== Mus musculus Coiled-coil domain-containing protein 138 (Ccdc138) ==

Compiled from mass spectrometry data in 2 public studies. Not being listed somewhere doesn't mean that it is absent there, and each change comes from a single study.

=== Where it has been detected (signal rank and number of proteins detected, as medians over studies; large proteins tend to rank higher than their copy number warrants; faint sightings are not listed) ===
* spermatogonia: no. 4100 of 7300 (1 study)
* round spermatids: no. 4200 of 7000 (1 study)
* spermatocytes: no. 4800 of 7000 (1 study)

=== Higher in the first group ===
* 4 weeks vs 1 week of age, in brain of C57BL/6J mice: 2.2-fold (n=9)

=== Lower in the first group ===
* 4 weeks vs 1 week of age, in kidney of C57BL/6J mice: quantified only in 1 week (n=10)